Os08g0428800 (HMG-Y-related protein A), Oryza sativa

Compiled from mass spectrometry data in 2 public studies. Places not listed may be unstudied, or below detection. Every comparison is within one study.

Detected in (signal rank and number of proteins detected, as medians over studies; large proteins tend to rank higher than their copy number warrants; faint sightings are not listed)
cultured cells: rank 780 of 1900 (1 study)
shoot (Oryza sativa with Rhizoctonia solani): rank 1500 of 4300 (1 study)
shoot: rank 1700 of 4300 (1 study)